NMB Neuromedin-B, Homo sapiens

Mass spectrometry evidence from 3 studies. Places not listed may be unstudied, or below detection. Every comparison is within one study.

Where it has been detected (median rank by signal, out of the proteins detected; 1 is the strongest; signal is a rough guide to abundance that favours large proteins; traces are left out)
  anterior lens capsule	no. 2500 of 5500 (1 study)

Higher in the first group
  10 mM FAC vs untreated [human Huh7 hepatoma cells]: 3.3x (n=4)
  10 mM FAC with copper vs untreated [human Huh7 hepatoma cells]: 4.2x (n=4)
  rosiglitazone vs DMSO (8 days) [in vitro differentiated human SGBS adipocytes]: 2x (n=3)

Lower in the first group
  10 µM TCBPA vs DMSO (8 days) [in vitro differentiated human SGBS adipocytes]: 2x (n=4)